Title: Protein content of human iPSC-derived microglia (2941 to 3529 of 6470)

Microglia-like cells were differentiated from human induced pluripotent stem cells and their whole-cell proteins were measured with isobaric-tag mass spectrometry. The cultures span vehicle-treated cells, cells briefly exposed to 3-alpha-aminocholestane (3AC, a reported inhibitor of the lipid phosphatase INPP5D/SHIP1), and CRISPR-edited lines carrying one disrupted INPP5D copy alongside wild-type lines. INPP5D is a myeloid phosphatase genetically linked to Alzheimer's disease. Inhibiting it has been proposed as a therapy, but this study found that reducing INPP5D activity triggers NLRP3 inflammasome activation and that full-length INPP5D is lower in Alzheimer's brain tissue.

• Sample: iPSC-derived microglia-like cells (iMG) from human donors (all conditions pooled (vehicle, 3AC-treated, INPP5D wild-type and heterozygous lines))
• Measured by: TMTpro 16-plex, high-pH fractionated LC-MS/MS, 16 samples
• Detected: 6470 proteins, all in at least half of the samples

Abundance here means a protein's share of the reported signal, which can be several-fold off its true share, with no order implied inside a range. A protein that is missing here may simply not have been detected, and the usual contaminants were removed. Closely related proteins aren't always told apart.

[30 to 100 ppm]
• AATF
• ABAT
• ABCB10
• ABHD11
• ABHD14B
• ABHD6
• ACOX3
• ACTN3
• ADISSP
• ADRM1
• AFTPH
• ALDH1A1
• ALG11
• ALG5
• ALG8
• AMT
• ANKHD1
• AP4E1
• ARID1B
• ARID3B
• ARMC8
• ARMCX3
• ARSA
• ATM
• ATP11B
• ATP5F1E
• ATP5PF
• ATP6AP2
• ATP6V1F
• ATPAF1
• AUP1
• AVEN
• BAG5
• BAZ1A
• BCAS2
• BCAT1
• BCL10
• BLOC1S1
• BLOC1S2
• BLOC1S5
• BLTP3B
• BLVRA
• BORCS5
• BUD31
• C1QC
• C2
• CADM1
• CAPN7
• CARHSP1
• CASP3
• CASP8
• CASP9
• CBR4
• CCDC12
• CCDC9
• CCNK
• CCNY
• CCS
• CD1C
• CD2BP2
• CD40
• CD47
• CD58
• CDC123
• CDK5RAP2
• CENPC
• CENPF
• CEP131
• CGAS
• CGGBP1
• CHMP2A
• CHMP5
• CHUK
• CHURC1
• CIAO3
• CIC
• CISD2
• CISD3
• CLCN7
• CLEC16A
• CLYBL
• CMPK2
• CMTR1
• CNNM4
• CNOT3
• CNOT4
• CNOT8
• CNOT9
• COG5
• COIL
• COMMD2
• COMMD4
• COMMD8
• COPS6
• COPS7B
• COQ8B
• COX16
• CPM
• CRYBG3
• CSF2RA
• CSTF1
• CTBS
• CTDP1
• CUTA
• CWC15
• CWC22
• DAGLB
• DAPK1
• DCAF6
• DCTN5
• DDRGK1
• DDX27
• DENND1A
• DEPDC5
• DGKZ
• DHRS1
• DHX29
• DHX37
• DHX8
• DMAC2L
• DMXL2
• DNAJC17
• DNAJC5
• DNASE2
• DNPEP
• DNTTIP1
• DPF3
• DRAP1
• DSN1
• DUT
• DYNC1LI2
• E2F4
• ECSIT
• EDC3
• EGLN1
• EIF2B2
• EIF4A2
• EIF4EBP1
• ELP3
• EMC4
• EMC8
• ENO3
• ENOSF1
• EOGT
• ERCC4
• ERLEC1
• ESF1
• ETV6
• EVI5
• EXD2
• EXOSC6
• EXOSC9
• FABP3
• FAM136A
• FAM162A
• FAR1
• FBXW11
• FCHO2
• FDFT1
• FHL3
• FIS1
• FKBP8
• FLAD1
• FMR1
• FNTB
• FRMD4A
• FTH1
• FTO
• GAR1
• GATB
• GATD1
• GBA
• GCSH
• GDE1
• GEMIN5
• GIMAP1-GIMAP5
• GIPC1
• GIT1
• GLIPR1
• GMDS
• GMEB2
• GMPPA
• GNG5
• GOLGA5
• GOLIM4
• GOLPH3
• GOPC
• GORASP2
• GPAA1
• GPCPD1
• GRHPR
• GSTM4
• GTF3C5
• GTPBP6
• GUK1
• GUSB
• HARS2
• HCCS
• HDAC10
• HDAC6
• HDHD3
• HDHD5
• HERC2
• HINT3
• HK3
• HLA-DMA
• HNRNPA0
• HSPBAP1
• IAH1
• IMPACT
• IMPDH1
• INPP5B
• INTS13
• INTS7
• IPO8
• IQGAP3
• IRAK4
• IRF2BP1
• IRF2BP2
• IRGQ
• ISOC2
• ISYNA1
• ITCH
• JMJD7
• KBTBD8
• KDM3B
• KIAA0100
• KIF11
• KIF21B
• KLC4
• KMT2D
• KNTC1
• LANCL1
• LANCL2
• LCMT1
• LEMD3
• LPCAT1
• LPCAT3
• LPGAT1
• LRCH3
• LRRC8D
• LSM14A
• LUC7L
• LUC7L3
• MACROH2A2
• MAIP1
• MAOA
• MAP3K2
• MAP3K4
• MAP3K5
• MBD2
• MDC1
• ME1
• MECR
• MED1
• MED17
• MEPCE
• METTL13
• MFN1
• MGA
• MGST3
• MICU2
• MIDEAS
• MILR1
• MIPEP
• MNDA
• MORF4L1
• MOV10
• MRPL1
• MRPL22
• MRPL38
• MRPL43
• MRPL53
• MRPL9
• MRPS17
• MRPS18B
• MRPS2
• MRPS25
• MRPS7
• MRTFA
• MSH3
• MT-CO1
• MTA1
• MTCL2
• MTMR1
• MTRR
• MTX2
• MYD88
• NACC1
• NADK2
• NAE1
• NAGLU
• NAXD
• NAXE
• NCBP3
• NCOA7
• NDC80
• NDE1
• NDUFA12
• NDUFA7
• NDUFAB1
• NDUFAF3
• NDUFB6
• NDUFB8
• NDUFC2
• NELFA
• NELFCD
• NFKBIE
• NHP2L1
• NIP7
• NIPSNAP3A
• NIT1
• NKIRAS2
• NMD3
• NOL9
• NOP10
• NOP14
• NOTCH1
• NQO1
• NRBF2
• NRP1
• NSMAF
• NUB1
• NUBP2
• NUDCD1
• NUDT18
• NUP35
• NVL
• OARD1
• OCC1
• OCIAD1
• OCRL
• OSBPL1A
• OSBPL2
• OSBPL9
• P2RX4
• P2RY12
• PAG1
• PAIP1
• PAK1IP1
• PALM2AKAP2
• PARS2
• PAXBP1
• PBXIP1
• PCID2
• PCIF1
• PDAP1
• PDIA5
• PDLIM7
• PELO
• PFDN6
• PGM2L1
• PGP
• PHGDH
• PHIP
• PHKA2
• PHRF1
• PIGK
• PIN1
• PIN4
• PIP4K2B
• PIP5K1C
• PIR
• PKN2
• PLA2G7
• PLAUR
• PLEKHO1
• PLOD3
• PLS3
• PNKP
• POFUT1
• POLA1
• POLR1E
• POLR2E
• PPCDC
• PPIE
• PPOX
• PPP1R8
• PPP2R5C
• PPP3CB
• PPP4R2
• PPP6R2
• PREPL
• PRKAR2B
• PRPF38A
• PRUNE1
• PSD4
• PTBP3
• PTMA
• PTP4A2
• PTPN18
• PTPRA
• PTRHD1
• PUDP
• PUS7
• QRSL1
• QTRT2
• RAB12
• RAB20
• RAB27A
• RAB29
• RAB4A
• RABEP2
• RABIF
• RABL3
• RAP2B
• RASAL2
• RAVER1
• RBBP9
• RBCK1
• RBM42
• RBM5
• RBM6
• RCC1L
• RCN2
• RDH14
• RFC2
• RFC3
• RFC4
• RFX1
• RGS12
• RHBDF2
• RHOF
• RHOT2
• RIF1
• RIT1
• RNASEH2A
• RNASEL
• RNF214
• RNPS1
• RPA3
• RPF2
• RPL15
• RPS24
• RRP1
• RTN2
• RUFY3
• RUNX3
• RWDD1
• RXRA
• RXRB
• SAP18
• SASH3
• SBNO1
• SCAF8
• SCAMP1
• SCAMP3
• SCD
• SDAD1
• SDR39U1
• SEC11C
• SEC62
• SEMA4A
• SEPSECS
• SERPINF1
• SETD2
• SETDB1
• SF3A2
• SFSWAP
• SGK3
• SIAE
• SIGLEC5
• SLC12A9
• SLC25A19
• SLC25A40
• SLC27A4
• SLC29A3
• SLC35A4
• SMAD2
• SMAP2
• SMARCB1
• SMCR8
• SNRNP40
• SNRPG
• SNX13
• SNX14
• SNX29
• SOD1
• SPAG7
• SPAST
• SQLE
• SQSTM1
• SRPK2
• SRSF6
• SSH3
• SSR3
• SSU72
• STAG1
• STAMBP
• STEEP1
• STK11IP
• STK38
• STK39
• STRBP
• STUB1
• STX12
• STX3
• STX8
• SUDS3
• SUMO1
• SUPV3L1
• SYNJ1
• TAF4
• TANC2
• TANGO2
• TATDN1
• TBC1D10A
• TBC1D17
• TBC1D22A
• TCP11L1
• TEP1
• TERF2
• TERF2IP
• TEX264
• TFAM
• THADA
• TIMM13
• TIMM8A
• TIMMDC1
• TK1
• TMED5
• TMED7
• TMEM106A
• TMEM109
• TMEM192
• TMEM30A
• TMEM43
• TMX4
• TOMM5
• TRA2A
• TRIM13
• TRIM26
• TRIM32
• TRIM33
• TRIM38
• TRIP4
• TSC1
• TSPAN15
• TSSC1
• TTC38
• TTF2
• TUBG2
• TUT7
• TWF1
• UBAP2
• UBASH3B
• UBE2D3
• UBE2G1
• UBQLN2
• UBR7
• UBXN7
• UFSP2
• UIMC1
• UNC93B1
• UQCC1
• UQCRH
• UQCRQ
• USE1
• USP3
• UTP15
• UTP18
• UVRAG
• VAV3
• VKORC1L1
• VPS25
• VPS28
• VRK1
• VTI1B
• VWA9
• WDFY1
• WDR18
• WDR37
• WDR7
• WDR77
• WTAP
• XIAP
• XYLB
• YARS2
• YME1L1
• YTHDC1
• ZFAND6
• ZGPAT
• ZMIZ1
• ZMYND11
• ZNF318
• ZNF598
• ZNF706
• ZNF800
• ZRANB2